CD248 Endosialin, Homo sapiens

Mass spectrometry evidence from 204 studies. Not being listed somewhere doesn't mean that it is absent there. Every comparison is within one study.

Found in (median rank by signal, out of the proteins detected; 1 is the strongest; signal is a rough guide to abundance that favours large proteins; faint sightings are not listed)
  cultured adipocytes [#200 of 6000 (1 study)]
  amniotic fluid [#120 of 1700 (2 studies, 84 to 150)]
  urine [#81 of 730 (15 studies, middle half 70 to 160)]
  mesangial cells [#570 of 6800 (1 study)]
  HFFF2 cells [#700 of 6700 (1 study)]
  brown adipocytes [#560 of 3100 (1 study)]
  subcutaneous adipose tissue [#690 of 3100 (4 studies, 460 to 1200)]
  dental pulp stem cells [#840 of 4400 (1 study)]
  skin fibroblasts [#830 of 4100 (7 studies, 360 to 1200)]
  BJ-5ta cells [#1100 of 6400 (1 study)]
  Tig120 fibroblasts [#820 of 3500 (1 study)]
  osteoblasts [#1200 of 7100 (1 study)]
  dermal fibroblasts [#1100 of 5800 (7 studies, 290 to 2900)]
  IMR-90 cells [#1300 of 7500 (1 study)]
  cerebrospinal fluid [#550 of 1200 (8 studies, middle half 490 to 630)]
  decidua [#690 of 1900 (1 study)]
  adipocytes [#980 of 3700 (2 studies, 980 to 990)]
  endometrial stromal cells [#590 of 1300 (1 study)]
  cardiac fibroblasts [#1100 of 3900 (1 study)]
  synovial membrane [#1500 of 7000 (1 study)]
  blood plasma [#550 of 930 (5 studies, 220 to 680)]
  BJ fibroblasts [#930 of 2500 (1 study)]
  choroid plexus organoids [#1500 of 6300 (1 study)]
  breast [#1700 of 7300 (1 study)]
  bone marrow mesenchymal stromal cells [#1400 of 4800 (2 studies, 260 to 2500)]
  fibroblasts (Homo sapiens with Murine respirovirus) [#1700 of 7300 (1 study)]
  bone marrow stromal cells [#1100 of 2800 (2 studies, 680 to 1500)]
  fibroblasts [#1700 of 6800 (5 studies, 380 to 2300)]
  SGBS preadipocytes [#1100 of 2600 (1 study)]
  surgical drain fluid [#880 of 1700 (1 study)]
  MRC-5 cells [#1700 of 5900 (1 study)]
  coronary artery smooth muscle cells [#1400 of 3600 (2 studies, 1000 to 1700)]
  SCC13 cells [#1500 of 4400 (1 study)]
  MRC-5 cells (Homo sapiens with Simian adenovirus Y25 with Severe acute respiratory syndrome coronavirus 2) [#1800 of 5900 (1 study)]
  drain fluid [#990 of 1500 (1 study)]
  foreskin fibroblasts [#1400 of 3000 (3 studies, 560 to 2000)]
  kidney organoids [#1800 of 4200 (1 study)]
  HFF-1 cells [#1900 of 4700 (4 studies, 1300 to 5500)]
  myotubes [#1700 of 3700 (2 studies, 910 to 2500)]
  pancreatic stroma [#1300 of 2000 (1 study)]
  HFFF-TERT fibroblasts (Homo sapiens with Vaccinia virus) [#2400 of 6900 (2 studies, 2200 to 2500)]
  synovial fibroblasts [#1800 of 4100 (2 studies, 1100 to 2600)]
  HFFF-TERT fibroblasts [#2400 of 6900 (2 studies, 2100 to 2700)]
  HFF-1 cells (Homo sapiens with Monkeypox virus) [#1600 of 3000 (1 study)]
  hepatic stellate cells [#2300 of 6400 (1 study)]
  mesenchymal stem cells [#2400 of 6300 (1 study)]
  WI-38 cells [#1500 of 2500 (1 study)]
  pleura [#2300 of 5500 (1 study)]
  gingival fibroblasts (Homo sapiens with Human alphaherpesvirus 1) [#2200 of 5200 (1 study)]
  fibroblasts (Homo sapiens with Human betaherpesvirus 5) [#2600 of 6900 (1 study)]
  skin [#2000 of 4200 (6 studies, 800 to 3200)]
  iPSC-derived myoblasts [#2400 of 5700 (1 study)]
  hTERT-BJ-5ta fibroblasts [#1600 of 2300 (1 study)]
  glioblastoma [#3000 of 8300 (2 studies, 2000 to 4000)]
  3D bone model [#1900 of 3300 (1 study)]
  melanoma [#2600 of 6100 (2 studies, 1300 to 3900)]
  head and neck squamous cell carcinoma tumor [#3200 of 9200 (1 study)]
  placenta barrier model [#2800 of 7000 (1 study)]
  pancreatic tumor [#3100 of 8200 (2 studies, 3000 to 3300)]
  SK-N-BE(2) cells [#2800 of 6600 (2 studies, 2400 to 3200)]
  midbrain organoids [#2800 of 6300 (1 study)]
  skull [#2000 of 3300 (1 study)]
  HFFF-TERT fibroblasts (Homo sapiens with Human betaherpesvirus 5) [#2800 of 6200 (1 study)]
  lentoid bodies [#3300 of 8700 (1 study)]
  HFF-1 cells (Homo sapiens with Human betaherpesvirus 5) [#2600 of 5100 (1 study)]
  colon [#2800 of 5800 (2 studies, 1700 to 3900)]
  stem cell-derived cardiomyocyte aggregates [#2400 of 4000 (1 study)]
  medulloblastoma [#3400 of 8200 (1 study)]
  medulloblastoma tumor [#3500 of 8300 (1 study)]
  iPSC-derived cardiomyocytes [#3100 of 6500 (1 study)]
  embryoid bodies [#3700 of 9000 (1 study)]
  iPSC-derived macrophages [#3800 of 9100 (1 study)]
  bone marrow mesenchymal stem cells [#2600 of 4400 (2 studies, 930 to 4300)]
  1BR3-hTERT cells [#3500 of 7400 (1 study)]
  kidney [#3300 of 6400 (1 study)]
  embryonic stem cells [#3900 of 9000 (1 study)]
  skeletal muscle myotubes [#2500 of 3600 (1 study)]
  skull bone marrow [#2800 of 4300 (1 study)]
  SK-N-BE(2) cells (Homo sapiens with Human alphaherpesvirus 3) [#3200 of 5600 (1 study)]
  exocrine pancreas [#3500 of 6700 (1 study)]
  colorectal tumor [#3900 of 8000 (2 studies, 3500 to 4400)]
  pancreatic neuroendocrine neoplasm [#3700 of 7000 (1 study)]
  lung tumor [#3700 of 6800 (2 studies, 3100 to 4200)]
  thoracic aorta [#3700 of 6800 (1 study)]
  breast tumor [#3200 of 4900 (1 study)]
  ovarian tumor [#4500 of 8900 (1 study)]
  Hs 578T cells [#3800 of 5800 (1 study)]
  tumor [#4000 of 6200 (1 study)]
  Merkel cell carcinoma xenograft tumor (Homo sapiens with Mus musculus) [#5300 of 11000 (1 study)]
  HFFF-TERT fibroblasts (Homo sapiens with human cytomegalovirus) [#3900 of 5800 (1 study)]
  pancreas [#4200 of 6400 (1 study)]
  lung [#5100 of 8800 (3 studies, 3200 to 5300)]
  SEM cells [#5100 of 8100 (1 study)]
  liver metastasis [#4900 of 7000 (1 study)]
  colon organoids [#5200 of 7400 (1 study)]

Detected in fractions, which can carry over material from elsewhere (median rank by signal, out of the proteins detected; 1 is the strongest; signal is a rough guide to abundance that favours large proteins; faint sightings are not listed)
  pancreatic stellate cells, cell surface [#47 of 1800 (1 study)]
  HFFF-TERT fibroblasts, cell surface [#64 of 1900 (2 studies, 61 to 66)]
  mesenchymal stromal cells, extracellular vesicles [#72 of 2200 (1 study)]
  adipocytes, mitochondria [#78 of 2000 (1 study)]
  adipose-derived mesenchymal stem cells, culture medium [#33 of 270 (1 study)]
  adipose-derived mesenchymal stromal cells, culture medium [#150 of 3700 (2 studies)]
  dental pulp stem cells, culture medium [#120 of 2300 (1 study)]
  bone marrow mesenchymal stromal cells, culture medium [#130 of 1900 (1 study)]
  stem cells from human exfoliated deciduous teeth, culture medium [#140 of 2100 (1 study)]
  adipocytes, culture medium [#140 of 1600 (1 study)]
  dermal fibroblasts, culture medium [#160 of 1500 (2 studies, 150 to 170)]
  amniotic fluid, depleted of abundant proteins (Homo sapiens with Human cytomegalovirus) [#130 of 960 (1 study)]
  HF-TERT fibroblasts, cell surface (Homo sapiens with human cytomegalovirus) [#200 of 1700 (1 study)]
  ASC52telo cells, extracellular vesicles [#300 of 3700 (1 study)]
  mesenchymal stem cells, culture medium [#160 of 950 (1 study)]
  bone marrow mesenchymal stem cells, culture medium [#150 of 760 (2 studies, 140 to 160)]
  urine, extracellular vesicles [#260 of 1700 (2 studies, 44 to 470)]
  blood vessel organoids, secretome [#140 of 510 (1 study)]
  pancreatic stellate cells, culture medium [#330 of 2100 (1 study)]
  MRC-5 cells, extracellular vesicles [#240 of 830 (1 study)]
  cancer-associated fibroblasts, culture medium [#420 of 2300 (2 studies, 130 to 720)]
  fibroblasts, mitochondria-enriched membranes [#550 of 3100 (1 study)]
  MRC-5 cells, membranes [#540 of 2800 (1 study)]
  blood plasma, depleted of abundant proteins [#420 of 1600 (3 studies, 280 to 660)]
  iPSC-derived cardiomyocytes, culture medium [#420 of 1500 (1 study)]
  HS-5 cells, culture medium [#490 of 1900 (1 study)]
  IMR-90 cells, soluble fraction [#950 of 7100 (1 study)]
  fibroblasts, mitochondria [#590 of 2300 (1 study)]
  SH-SY5Y cells, cell surface [#610 of 2300 (1 study)]
  RS4;11 cells, cell surface [#680 of 2600 (1 study)]
  engineered vascular tissue, soluble extract [#1500 of 8100 (1 study)]
  fibroblasts, organelles [#1600 of 6700 (1 study)]
  fibroblasts, organelles (Homo sapiens with Murine respirovirus) [#1600 of 6700 (1 study)]
  fibroblasts, nucleus (Homo sapiens with Murine respirovirus) [#1900 of 6600 (1 study)]
  fibroblasts, nucleus [#1900 of 6600 (1 study)]

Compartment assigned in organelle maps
  plasma membrane [MRC-5 cells, fibroblasts, SGBS adipocytes, SGBS preadipocytes]
  cytoplasm (UniProt gives membrane) [MRC-5 cells, fibroblasts]

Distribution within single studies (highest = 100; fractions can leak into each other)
  autonomic ganglia cancer cell lines 100, bone cancer cell lines 68, soft tissue cancer cell lines 4, pleura cancer cell lines 3
  hepatic stellate cells 100, liver sinusoidal endothelial cells 6
  foreskin fibroblasts 100, embryoid bodies 8, induced pluripotent stem cells 8
  foreskin fibroblasts 100, embryoid bodies 31, embryonic stem cells 28
  foreskin fibroblasts 100, embryoid bodies 20, embryonic stem cells 18
  SEM cells cell surface 100, REH cells cell surface 49, RS4;11 cells cell surface 29, TOM-1 cells cell surface 22
  SEM cells 100, RCH-ACV cells 86, COG-LL-402h cells 71, REH cells 55, down to DND-41 cells 13
  SK-N-AS cells 100, CAL-33 cells 8
  adipocytes 100, white adipose tissue 83, stromal vascular fraction 29
  cancer-associated fibroblasts culture medium 100, lung cancer cell lines culture medium 12, colorectal cancer cell lines culture medium 12, pancreatic cancer cell lines culture medium 10

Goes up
  6 Gy irradiation (48 h) vs untreated, in PBRM1 knockout cells, in human 1BR3-hTERT immortalized fibroblasts: 1.3-fold (n=2)
  doxycycline-induced EWSR1-FLI1 knockdown vs untreated, in human A673 Ewing sarcoma cells with doxycycline-inducible EWSR1-FLI1 shRNA: 1.5-fold (n=3)
  osteogenic induction for 14 days vs growth medium (day 0), mock control cells, in human ASC/TERT1 adipose-derived mesenchymal stem cells carrying an empty vector: 2.3-fold (n=3)
  osteogenic induction for 14 days vs growth medium (day 0), control shRNA cells, in human ASC/TERT1 adipose-derived mesenchymal stem cells carrying a control shRNA vector: 2.5-fold (n=3)
  doxycycline-induced EWSR1-FLI1 knockdown vs untreated, in human CHLA-10 Ewing sarcoma cells with doxycycline-inducible EWSR1-FLI1 shRNA: 2-fold (n=3)
  conversion into adipocyte-like cells vs non-converted fibroblasts, in normal human dermal fibroblasts cultured in vitro: 1.8-fold (n=6)
  rosiglitazone vs solvent control, in adipocytes differentiated in culture from stromal vascular fraction cells of human subcutaneous adipose tissue: 1.7-fold (n=7)
  doxycycline-induced EWSR1-FLI1 knockdown vs untreated, in human EW-22 Ewing sarcoma cells with doxycycline-inducible EWSR1-FLI1 shRNA: 1.8-fold (n=3)
  CD44 siRNA knockdown vs control, in human Hs578T breast cancer cells: 1.4-fold (n=3)
  day 1 vs day 0 of neuronal differentiation, in H9 human embryonic stem cells differentiating into induced neurons by NGN2 induction: 6.4-fold (n=2)
  day 2 vs day 0 of neuronal differentiation, in H9 human embryonic stem cells differentiating into induced neurons by NGN2 induction: 12-fold (n=2)
  day 4 vs day 0 of neuronal differentiation, in H9 human embryonic stem cells differentiating into induced neurons by NGN2 induction: 3.9-fold (n=2)
  day 6 vs day 0 of neuronal differentiation, in H9 human embryonic stem cells differentiating into induced neurons by NGN2 induction: 1.6-fold (n=2); this study has 3 more such comparisons
  day 3 of neuronal differentiation vs undifferentiated iPSCs, in human KOLF2.1J iPSCs differentiated into neurons in culture: 4.2-fold (n=5)
  PDGFB vs DMSO, in conditioned medium of human pancreatic stellate cells: 1.6-fold (n=3)
  FT671 vs DMSO, undifferentiated, in human SH-SY5Y neuroblastoma cells: 2.6-fold (n=3)

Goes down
  adrenocortical tumour vs normal adrenal tissue, in adrenal gland tissue from children: 3.6-fold (n=32)
  myelomeningocele vs healthy fetuses, in amniotic fluid supernatant from human fetal pregnancies: 1.5-fold (n=18)
  triple-negative breast tumor vs matched adjacent non-tumor tissue, in surgically resected breast tissue from patients with triple-negative breast cancer: 3.5-fold (n=9)
  subarachnoid hemorrhage vs control, in cerebrospinal fluid from human patients: 1.6-fold (n=4)
  doxycycline-induced EWSR1-FLI1 knockdown vs untreated, in human EW-1 Ewing sarcoma cells with doxycycline-inducible EWSR1-FLI1 shRNA: 1.5-fold (n=3)
  10 uM niclosamide vs DMSO, in human foreskin fibroblasts (HFF): 2.8-fold (n=3, technical repeats)
  HSV-1 infection 36 h vs 0 h, in human gingival fibroblasts cultured in vitro: 2.5-fold (n=3)
  HSV-1 infection 48 h vs 0 h, in human gingival fibroblasts cultured in vitro: 2.3-fold (n=3)
  HSV-1 infection 72 h vs 0 h, in human gingival fibroblasts cultured in vitro: 2.5-fold (n=3)
  HCMV infection (48 h) vs mock, in wild-type cells, in human HFF-1 foreskin fibroblasts: 2.4-fold (n=4)
  HCMV infection (72 h) vs mock, in wild-type cells, in human HFF-1 foreskin fibroblasts: 2.1-fold (n=4)
  HCMV infection (48 h) vs mock, in ZAP knockout cells, in human HFF-1 foreskin fibroblasts: 3.2-fold (n=4)
  HCMV infection (72 h) vs mock, in ZAP knockout cells, in human HFF-1 foreskin fibroblasts: 3.6-fold (n=4)
  monkeypox virus infection (12 h) vs mock infection (12 h), in human HFF-1 foreskin fibroblast cells: 2.3-fold (n=5)
  vaccinia virus 6 h vs 18 h mock, in human HFFF-TERT fibroblasts: 1.4-fold (n=3)
  vaccinia virus 8 h vs 18 h mock, in human HFFF-TERT fibroblasts: 1.5-fold (n=3)
  vaccinia virus 12 h vs 18 h mock, in human HFFF-TERT fibroblasts: 1.7-fold (n=3)
  vaccinia virus 18 h vs 18 h mock, in human HFFF-TERT fibroblasts: 2-fold (n=3)
  vaccinia virus vs mock, both with AraC for 6 h, in human HFFF-TERT fibroblasts: 1.4-fold (n=3)
  vaccinia virus infection (18 h) vs mock, in human HFFF-TERT fibroblasts, cell-surface glycoprotein enrichment: 2.5-fold (n=2)
  MVA infection (12 h) vs mock-infected, in human HFFF-TERT telomerase-immortalised foreskin fibroblasts: 1.7-fold (n=2)
  MVA infection with cytosine arabinoside (18 h) vs mock-infected, in human HFFF-TERT telomerase-immortalised foreskin fibroblasts: 2-fold (n=2)
  hydrogen peroxide (2 h, lysed 24 h later) vs untreated, in proliferative early-passage human IMR90 lung fibroblasts: 2.1-fold (n=3)
  8 uM Bortezomib (4 h) vs untreated, senescent cells, in human IMR90 lung fibroblasts: 1.6-fold (n=4)
  iPSC 201B7 vs parental dermal fibroblasts, in human induced pluripotent stem cells 201B7 vs human dermal fibroblasts HDF1388 in culture: 390-fold (n=3)
  IGF1 supplementation vs none, day 5 of differentiation, in primary human myotubes differentiated in culture from skeletal muscle myoblasts in serum-free medium: 1.7-fold (n=4)
  day 10 vs day 1 of differentiation, with IGF1, in primary human myotubes differentiated in culture from skeletal muscle myoblasts in serum-free medium: 1.8-fold (n=4)
  crenolanib vs PDGFB, in conditioned medium of human pancreatic stellate cells: 2.1-fold (n=3)
  doxycycline-induced EWSR1-FLI1 knockdown vs untreated, in human RD-ES Ewing sarcoma cells with doxycycline-inducible EWSR1-FLI1 shRNA: 1.7-fold (n=3)
  rosiglitazone vs DMSO (8 days), in in vitro differentiated human SGBS adipocytes: 1.7-fold (n=3)
  10 µM TBBPA vs DMSO (8 days), in in vitro differentiated human SGBS adipocytes: 2.6-fold (n=4)
  10 µM TBBPS vs DMSO (8 days), in in vitro differentiated human SGBS adipocytes: 1.6-fold (n=4)
  10 µM TCBPA vs DMSO (8 days), in in vitro differentiated human SGBS adipocytes: 1.9-fold (n=4)
  2 days after wounding vs 1 day after wounding, in full-thickness skin biopsies from leg wounds of healthy older adults: 1.5-fold (n=14)
  7 days after wounding vs 1 day after wounding, in full-thickness skin biopsies from leg wounds of healthy older adults: 1.4-fold (n=14)
  CKD stage 3 vs healthy controls, in urine of adult people: 3.2-fold (n=6)
  CKD stage 5 vs healthy controls, in urine of adult people: 8.9-fold (n=6)
  CKD stage 5 vs CKD stage 1, in urine of adult people: 5-fold (n=9)
  Crohn's disease vs healthy controls, in urine of human adults: 1.7-fold (n=50)
  reconditioning with whole blood vs decellularized, in tissue-engineered human veins: 1.4-fold (n=15)

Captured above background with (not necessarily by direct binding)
  sHA1 pull-down vs biotin alone, in pull-downs with NeutrAvidin beads from lysates of human bone marrow stromal cells: quantified only in sHA1 (n=5)

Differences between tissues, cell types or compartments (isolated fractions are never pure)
  primary adipocytes vs stromal vascular fraction, in Homo sapiens: 3.3-fold higher (n=7)
  CAF secretome vs colorectal cancer cell secretome, in Homo sapiens culture medium: 5.8-fold higher (n=9)
  cultured fibroblasts vs cultured keratinocytes, in Homo sapiens: quantified only in fibroblasts (n=5)
  fibroblasts vs iPSCs, in Homo sapiens: 12-fold higher (n=3)
  foreskin fibroblasts vs H9 embryonic stem cells, in Homo sapiens: 3.6-fold higher (n=3)
  foreskin fibroblasts vs HS980 embryonic stem cells, in Homo sapiens: 5.7-fold higher (n=3)
  hepatic stellate cells vs hepatocytes, in Homo sapiens: quantified only in Stellate cells (n=3)
  extracellular vesicle fraction vs soluble factor fraction, in serum-free conditioned medium of human MRC5 lung fibroblasts: 4.1-fold lower (n=5)
  islets vs exocrine tissue, non-pregnant, in Homo sapiens: 1.8-fold lower (n=6)
  RS4;11 B-ALL cells vs EBV B lymphoblastoid cells, in Homo sapiens cell surface: quantified only in RS4;11 (n=3)
  subacromial bursa vs supraspinatus tendon, in Homo sapiens: 2.3-fold higher (n=7)
  visceral vs subcutaneous adipose tissue, in Homo sapiens: 1.6-fold lower (n=32)
  whole adipose tissue vs stromal vascular fraction, in Homo sapiens: 2.7-fold higher (n=7)

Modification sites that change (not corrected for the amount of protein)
  S746 phosphorylation (Q9HCU0): 2 µM rosiglitazone vs solvent control, in differentiated human SGBS adipocytes at day 12: 6.2-fold higher (n=4)
  S746 phosphorylation (Q9HCU0): differentiated adipocytes (solvent) vs preadipocytes, in differentiated human SGBS adipocytes at day 12 vs human SGBS preadipocytes: 3.9-fold lower (n=4)
  T748 phosphorylation (Q9HCU0): 2 µM rosiglitazone vs solvent control, in differentiated human SGBS adipocytes at day 12: 11-fold higher (n=4)
  T752 phosphorylation (Q9HCU0): 10% serum (10 min) vs untreated, in human cardiac myocytes (HCM) in culture: 1.7-fold lower (n=4)
  T752 phosphorylation (Q9HCU0): 2 µM rosiglitazone vs solvent control, in differentiated human SGBS adipocytes at day 12: 11-fold higher (n=4)